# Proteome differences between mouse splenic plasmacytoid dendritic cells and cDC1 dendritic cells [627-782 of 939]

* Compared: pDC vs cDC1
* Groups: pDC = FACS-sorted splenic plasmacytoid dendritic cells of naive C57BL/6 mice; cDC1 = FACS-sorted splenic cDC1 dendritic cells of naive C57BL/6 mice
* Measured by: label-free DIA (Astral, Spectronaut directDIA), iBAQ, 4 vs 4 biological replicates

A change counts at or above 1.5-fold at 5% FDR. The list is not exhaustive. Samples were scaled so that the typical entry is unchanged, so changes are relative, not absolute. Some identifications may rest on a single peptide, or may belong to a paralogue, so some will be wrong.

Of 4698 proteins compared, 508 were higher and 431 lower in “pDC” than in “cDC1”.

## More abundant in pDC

| gene name | accession | protein | factor | same direction in | q |
| --- | --- | --- | --- | --- | --- |
| Emc8 | O70378 | ER membrane protein complex subunit 8 | 2x | 4/4 | 0.005 |
| Stt3b | Q3TDQ1 | Dolichyl-diphosphooligosaccharide--protein glycosyltransferase subunit STT3B | 2x | 4/4 | 0.004 |
| Rufy1 | Q8BIJ7 | RUN and FYVE domain-containing protein 1 | 2x | 4/4 | 0.004 |
| Cog7 | Q3UM29 | Conserved oligomeric Golgi complex subunit 7 | 2x | 4/4 | 0.03 |
| Tut7 | Q5BLK4 | Terminal uridylyltransferase 7 | 2x | 4/4 | 0.02 |
| Gmfb | Q9CQI3 | Glia maturation factor beta | 2x | 4/4 | 0.03 |
| Aldh3b1 | Q80VQ0 | Aldehyde dehydrogenase family 3 member B1 | 2x | 4/4 | 0.01 |
| Kbtbd11 | Q8BNW9 | Kelch repeat and BTB domain-containing protein 11 | 2x | 4/4 | 0.006 |
| Senp3 | Q9EP97 | Sentrin-specific protease 3 | 2x | 4/4 | 0.04 |
| Sde2 | Q8K1J5 | Splicing regulator SDE2 | 2x | 4/4 | 0.05 |
| Atp2a3 | Q64518 | Sarcoplasmic/endoplasmic reticulum calcium ATPase 3 | 1.9x | 4/4 | 0.003 |
| Vipas39 | Q8BGQ1 | Spermatogenesis-defective protein 39 homolog | 1.9x | 4/4 | 0.02 |
| Dhodh | O35435 | Dihydroorotate dehydrogenase (quinone), mitochondrial | 1.9x | 4/4 | 0.04 |
| Spty2d1 | Q68FG3 | Protein SPT2 homolog | 1.9x | 4/4 | 0.04 |
| Pgm2l1 | Q8CAA7 | Glucose 1,6-bisphosphate synthase | 1.9x | 4/4 | 0.04 |
| Dcaf8 | Q8N7N5 | DDB1- and CUL4-associated factor 8 | 1.9x | 4/4 | 0.04 |
| Phpt1 | Q9DAK9 | 14 kDa phosphohistidine phosphatase | 1.9x | 4/4 | 0.04 |
| Syk | P48025 | Tyrosine-protein kinase SYK | 1.9x | 4/4 | 0.02 |
| Coro2a | Q8C0P5 | Coronin-2A | 1.9x | 4/4 | 0.03 |
| Bloc1s5 | Q8R015 | Biogenesis of lysosome-related organelles complex 1 subunit 5 | 1.9x | 4/4 | 0.02 |
| Ptgr2 | Q8VDQ1 | Prostaglandin reductase 2 | 1.9x | 4/4 | 0.005 |
| Pcyox1 | Q9CQF9 | Prenylcysteine oxidase 1 | 1.9x | 4/4 | 0.03 |
| Prkar2b | P31324 | cAMP-dependent protein kinase type II-beta regulatory subunit | 1.9x | 4/4 | 0.01 |
| Clybl | Q8R4N0 | Citramalyl-CoA lyase, mitochondrial | 1.9x | 4/4 | 0.007 |
| Ikzf1 | Q03267 | DNA-binding protein Ikaros | 1.9x | 4/4 | 0.02 |
| Haao | Q78JT3 | 3-hydroxyanthranilate 3,4-dioxygenase | 1.9x | 4/4 | 0.004 |
| Tbl2 | Q9R099 | Transducin beta-like protein 2 | 1.9x | 4/4 | 0.005 |
| Septin1 | P42209 | Septin-1 | 1.9x | 4/4 | 0.003 |
| Aldh1b1 | Q9CZS1 | Aldehyde dehydrogenase X, mitochondrial | 1.9x | 4/4 | 0.005 |
| Pafah1b3 | Q61205 | Platelet-activating factor acetylhydrolase IB subunit alpha1 | 1.9x | 4/4 | 0.007 |
| Lrch1 | P62046 | Leucine-rich repeat and calponin homology domain-containing protein 1 | 1.9x | 4/4 | 0.008 |
| Hsdl1 | Q8BTX9 | Inactive hydroxysteroid dehydrogenase-like protein 1 | 1.9x | 4/4 | 0.01 |
| Eef1akmt1 | Q9CY45 | EEF1A lysine methyltransferase 1 | 1.9x | 4/4 | 0.01 |
| Copg1 | Q9QZE5 | Coatomer subunit gamma-1 | 1.9x | 4/4 | 0.003 |
| Iqgap2 | Q3UQ44 | Ras GTPase-activating-like protein IQGAP2 | 1.9x | 4/4 | 0.02 |
| Arhgap17 | Q3UIA2 | Rho GTPase-activating protein 17 | 1.9x | 4/4 | 0.005 |
| Itprip | Q3TNL8 | Inositol 1,4,5-trisphosphate receptor-interacting protein | 1.9x | 4/4 | 0.007 |
| Vps53 | Q8CCB4 | Vacuolar protein sorting-associated protein 53 homolog | 1.9x | 4/4 | 0.05 |
| Plcb3 | P51432 | 1-phosphatidylinositol 4,5-bisphosphate phosphodiesterase beta-3 | 1.9x | 4/4 | 0.04 |
| Nr3c1 | P06537 | Glucocorticoid receptor | 1.9x | 4/4 | 0.02 |
| Uba7 | Q9DBK7 | Ubiquitin-like modifier-activating enzyme 7 | 1.9x | 4/4 | 0.02 |
| Otud4 | B2RRE7 | OTU domain-containing protein 4 | 1.9x | 4/4 | 0.04 |
| Acap2 | Q6ZQK5 | Arf-GAP with coiled-coil, ANK repeat and PH domain-containing protein 2 | 1.9x | 4/4 | 0.01 |
| Bmp2k | Q91Z96 | BMP-2-inducible protein kinase | 1.9x | 4/4 | 0.03 |
| Skic2 | Q6NZR5 | Superkiller complex protein 2 | 1.9x | 4/4 | 0.03 |
| Rab27a | Q9ERI2 | Ras-related protein Rab-27A | 1.9x | 4/4 | 0.01 |
| Osbpl2 | Q8BX94 | Oxysterol-binding protein-related protein 2 | 1.8x | 4/4 | 0.03 |
| Eml4 | Q3UMY5 | Echinoderm microtubule-associated protein-like 4 | 1.8x | 4/4 | 0.002 |
| Taf6 | Q62311 | Transcription initiation factor TFIID subunit 6 | 1.8x | 4/4 | 0.05 |
| Ptpn1 | P35821 | Tyrosine-protein phosphatase non-receptor type 1 | 1.8x | 4/4 | 0.001 |
| Leng1 | Q9DB98 | Leukocyte receptor cluster member 1 homolog | 1.8x | 4/4 | 0.04 |
| Timm23 | Q9WTQ8 | Mitochondrial import inner membrane translocase subunit Tim23 | 1.8x | 4/4 | 0.03 |
| Chchd4 | Q8VEA4 | Mitochondrial intermembrane space import and assembly protein 40 | 1.8x | 4/4 | 0.02 |
| Txndc5 | Q91W90 | Thioredoxin domain-containing protein 5 | 1.8x | 4/4 | 0.01 |
| Atp1a2 | Q6PIE5 | Sodium/potassium-transporting ATPase subunit alpha-2 | 1.8x | 4/4 | 0.003 |
| Inpp5f | Q8CDA1 | Phosphatidylinositide phosphatase SAC2 | 1.8x | 4/4 | 0.02 |
| Cnpy4 | Q8BQ47 | Protein canopy homolog 4 | 1.8x | 4/4 | 0.01 |
| Lxn | P70202 | Latexin | 1.8x | 4/4 | 0.04 |
| Lpp | Q8BFW7 | Lipoma-preferred partner homolog | 1.8x | 4/4 | 0.02 |
| Camk2g | Q923T9 | Calcium/calmodulin-dependent protein kinase type II subunit gamma | 1.8x | 4/4 | 0.02 |
| Mccc1 | Q99MR8 | Methylcrotonoyl-CoA carboxylase subunit alpha, mitochondrial | 1.8x | 4/4 | 0.02 |
| Odr4 | Q4PJX1 | Protein odr-4 homolog | 1.8x | 4/4 | 0.05 |
| Atp6v0d1 | P51863 | V-type proton ATPase subunit d 1 | 1.8x | 4/4 | 0.001 |
| Borcs5 | Q9D920 | BLOC-1-related complex subunit 5 | 1.8x | 4/4 | 0.04 |
| Capg | P24452 | Macrophage-capping protein | 1.8x | 4/4 | 0.04 |
| Eml2 | Q7TNG5 | Echinoderm microtubule-associated protein-like 2 | 1.8x | 4/4 | 0.01 |
| Klf13 | Q9JJZ6 | Krueppel-like factor 13 | 1.8x | 4/4 | 0.05 |
| Grhpr | Q91Z53 | Glyoxylate reductase/hydroxypyruvate reductase | 1.8x | 4/4 | 0.004 |
| Qdpr | Q8BVI4 | Dihydropteridine reductase | 1.8x | 4/4 | 0.05 |
| Ctsb | P10605 | Cathepsin B | 1.8x | 4/4 | 0.02 |
| Exog | Q8C163 | Nuclease EXOG, mitochondrial | 1.8x | 4/4 | 0.03 |
| Nudcd3 | Q8R1N4 | NudC domain-containing protein 3 | 1.8x | 4/4 | 0.04 |
| Paip1 | Q8VE62 | Polyadenylate-binding protein-interacting protein 1 | 1.8x | 4/4 | 0.03 |
| Acads | Q07417 | Short-chain specific acyl-CoA dehydrogenase, mitochondrial | 1.8x | 4/4 | 0.004 |
| Bloc1s3 | Q5U5M8 | Biogenesis of lysosome-related organelles complex 1 subunit 3 | 1.8x | 4/4 | 0.03 |
| Cd47 | Q61735 | Leukocyte surface antigen CD47 | 1.8x | 4/4 | 0.03 |
| Fis1 | Q9CQ92 | Mitochondrial fission 1 protein | 1.8x | 4/4 | 0.02 |
| Arhgap9 | Q8QZW8 | Q8Rho GTPase activating protein 9 | 1.8x | 4/4 | 0.008 |

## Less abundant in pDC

| gene | accession | name | factor | same direction in | q |
| --- | --- | --- | --- | --- | --- |
| Plbd2 | Q3TCN2 | Putative phospholipase B-like 2 | 1.8x | 4/4 | 0.03 |
| Lin7c | O88952 | Protein lin-7 homolog C | 1.8x | 4/4 | 0.02 |
| Nudt9 | Q8BVU5 | ADP-ribose pyrophosphatase, mitochondrial | 1.8x | 4/4 | 0.02 |
| Pwp2 | Q8BU03 | Periodic tryptophan protein 2 homolog | 1.8x | 4/4 | 0.04 |
| Cars1 | Q9ER72 | Cysteine--tRNA ligase, cytoplasmic | 1.8x | 4/4 | 0.04 |
| Inpp1 | P49442 | Inositol polyphosphate 1-phosphatase | 1.8x | 4/4 | 0.02 |
| Trip13 | Q3UA06 | Pachytene checkpoint protein 2 homolog | 1.8x | 4/4 | 0.04 |
| Psmg1 | Q9JK23 | Proteasome assembly chaperone 1 | 1.8x | 4/4 | 0.04 |
| Hspa1b | P17879 | Heat shock 70 kDa protein 1B | 1.8x | 4/4 | 0.03 |
| Lpxn | Q99N69 | Leupaxin | 1.8x | 4/4 | 0.008 |
| Fbl | P35550 | rRNA 2'-O-methyltransferase fibrillarin | 1.8x | 4/4 | 0.003 |
| Ifi35 | Q9D8C4 | Interferon-induced 35 kDa protein homolog | 1.8x | 4/4 | 0.05 |
| Rexo4 | Q6PAQ4 | RNA exonuclease 4 | 1.8x | 4/4 | 0.02 |
| Rps28 | P62858 | Small ribosomal subunit protein eS28 | 1.8x | 4/4 | 0.02 |
| Lcp1 | Q61233 | Plastin-2 | 1.8x | 4/4 | 0.005 |
| Tomm34 | Q9CYG7 | Mitochondrial import receptor subunit TOM34 | 1.8x | 4/4 | 0.002 |
| Rpl35a | O55142 | Large ribosomal subunit protein eL33 | 1.8x | 4/4 | 0.04 |
| Rsl1d1 | Q8BVY0 | Ribosomal L1 domain-containing protein 1 | 1.8x | 4/4 | 0.007 |
| Dpp4 | P28843 | Dipeptidyl peptidase 4 | 1.8x | 4/4 | 0.01 |
| Ddx54 | Q8K4L0 | ATP-dependent RNA helicase DDX54 | 1.8x | 4/4 | 0.04 |
| Nfatc2 | Q60591 | Nuclear factor of activated T-cells, cytoplasmic 2 | 1.8x | 4/4 | 0.005 |
| Psat1 | Q99K85 | Phosphoserine aminotransferase | 1.7x | 4/4 | 0.01 |
| Rpl24 | Q8BP67 | Large ribosomal subunit protein eL24 | 1.7x | 4/4 | 0.01 |
| Dok1 | P97465 | Docking protein 1 | 1.7x | 4/4 | 0.01 |
| Nubp2 | Q9R061 | Cytosolic Fe-S cluster assembly factor NUBP2 | 1.7x | 4/4 | 0.008 |
| Eif5b | Q05D44 | Eukaryotic translation initiation factor 5B | 1.7x | 4/4 | 0.007 |
| Itga4 | Q00651 | Integrin alpha-4 | 1.7x | 4/4 | 0.03 |
| Erlin1 | Q91X78 | Erlin-1 | 1.7x | 4/4 | 0.04 |
| Ube2d2 | P62838 | Ubiquitin-conjugating enzyme E2 D2 | 1.7x | 3/3 | 0.02 |
| Myo1g | Q5SUA5 | Unconventional myosin-Ig | 1.7x | 4/4 | 0.004 |
| Wdr43 | Q6ZQL4 | WD repeat-containing protein 43 | 1.7x | 4/4 | 0.05 |
| Cnn2 | Q08093 | Calponin-2 | 1.7x | 4/4 | 0.004 |
| Eloa | Q8CB77 | Elongin-A | 1.7x | 4/4 | 0.01 |
| Kpna1 | Q60960 | Importin subunit alpha-5 | 1.7x | 4/4 | 0.02 |
| Atp5me | Q06185 | ATP synthase F(0) complex subunit e, mitochondrial | 1.7x | 4/4 | 0.03 |
| Tsg101 | Q61187 | Tumor susceptibility gene 101 protein | 1.7x | 4/4 | 0.02 |
| Gnl2 | Q99LH1 | Nucleolar GTP-binding protein 2 | 1.7x | 4/4 | 0.03 |
| Tor1a | Q9ER39 | Torsin-1A | 1.7x | 4/4 | 0.04 |
| Abcf2 | Q99LE6 | ATP-binding cassette sub-family F member 2 | 1.7x | 4/4 | 0.02 |
| Eif1ax | Q8BMJ3 | Eukaryotic translation initiation factor 1A, X-chromosomal | 1.7x | 4/4 | 0.05 |
| Hsd17b4 | P51660 | Peroxisomal multifunctional enzyme type 2 | 1.7x | 4/4 | 0.02 |
| Swap70 | Q6A028 | Switch-associated protein 70 | 1.7x | 4/4 | 0.02 |
| Ublcp1 | Q8BGR9 | Ubiquitin-like domain-containing CTD phosphatase 1 | 1.7x | 4/4 | 0.02 |
| Fasn | P19096 | Fatty acid synthase | 1.7x | 4/4 | 0.01 |
| Cltb | Q6IRU5 | Clathrin light chain B | 1.7x | 4/4 | 0.01 |
| Gapdh | P16858 | Glyceraldehyde-3-phosphate dehydrogenase | 1.7x | 4/4 | 0.01 |
| Ero1a | Q8R180 | ERO1-like protein alpha | 1.7x | 4/4 | 0.007 |
| Jpt2 | Q6PGH2 | Jupiter microtubule associated homolog 2 | 1.7x | 4/4 | 0.01 |
| Ahcyl2 | Q68FL4 | Putative adenosylhomocysteinase 3 | 1.7x | 4/4 | 0.02 |
| Gpd2 | Q64521 | Glycerol-3-phosphate dehydrogenase, mitochondrial | 1.7x | 4/4 | 0.005 |
| Plpbp | Q9Z2Y8 | Pyridoxal phosphate homeostasis protein | 1.7x | 4/4 | 0.007 |
| Rps13 | P62301 | Small ribosomal subunit protein uS15 | 1.7x | 4/4 | 0.007 |
| Emg1 | O35130 | Ribosomal RNA small subunit methyltransferase NEP1 | 1.7x | 4/4 | 0.02 |
| Rpl17 | Q9CPR4 | Large ribosomal subunit protein uL22 | 1.7x | 4/4 | 0.03 |
| Lyar | Q08288 | Cell growth-regulating nucleolar protein | 1.7x | 4/4 | 0.01 |
| Armc8 | Q9DBR3 | Armadillo repeat-containing protein 8 | 1.7x | 4/4 | 0.03 |
| Hps6 | Q8BLY7 | BLOC-2 complex member HPS6 | 1.7x | 4/4 | 0.01 |
| Asah1 | Q9WV54 | Acid ceramidase | 1.7x | 4/4 | 0.03 |
| Prxl2a | Q9CYH2 | Peroxiredoxin-like 2A | 1.7x | 4/4 | 0.03 |
| Isoc1 | Q91V64 | Isochorismatase domain-containing protein 1 | 1.7x | 4/4 | 0.02 |
| Gmip | Q6PGG2 | GEM-interacting protein | 1.7x | 4/4 | 0.008 |
| Gtf2e2 | Q9D902 | General transcription factor IIE subunit 2 | 1.6x | 4/4 | 0.04 |
| Rnaseh2c | Q9CQ18 | Ribonuclease H2 subunit C | 1.6x | 4/4 | 0.02 |
| Snrpe | P62305 | Small nuclear ribonucleoprotein E | 1.6x | 4/4 | 0.04 |
| Stx17 | Q9D0I4 | Syntaxin-17 | 1.6x | 4/4 | 0.04 |
| Snx6 | Q6P8X1 | Sorting nexin-6 | 1.6x | 4/4 | 0.04 |
| Gnl3 | Q8CI11 | Guanine nucleotide-binding protein-like 3 | 1.6x | 4/4 | 0.03 |
| Hspa8 | P63017 | Heat shock cognate 71 kDa protein | 1.6x | 4/4 | 0.009 |
| G3bp1 | P97855 | Ras GTPase-activating protein-binding protein 1 | 1.6x | 4/4 | 0.004 |
| Aldh16a1 | Q571I9 | Aldehyde dehydrogenase family 16 member A1 | 1.6x | 4/4 | 0.01 |
| Hspbp1 | Q99P31 | Hsp70-binding protein 1 | 1.6x | 4/4 | 0.03 |
| Naxe | Q8K4Z3 | NAD(P)H-hydrate epimerase | 1.6x | 4/4 | 0.02 |
| Nvl | Q9DBY8 | Nuclear valosin-containing protein-like | 1.6x | 4/4 | 0.02 |
| Prdx4 | O08807 | Peroxiredoxin-4 | 1.6x | 4/4 | 0.01 |
| Nsun2 | Q1HFZ0 | RNA cytosine C(5)-methyltransferase NSUN2 | 1.6x | 4/4 | 0.02 |
| Got2 | P05202 | Aspartate aminotransferase, mitochondrial | 1.6x | 4/4 | 0.01 |
| Nmi | O35309 | N-myc-interactor | 1.6x | 4/4 | 0.02 |
| Prpf19 | Q99KP6 | Pre-mRNA-processing factor 19 | 1.6x | 4/4 | 0.02 |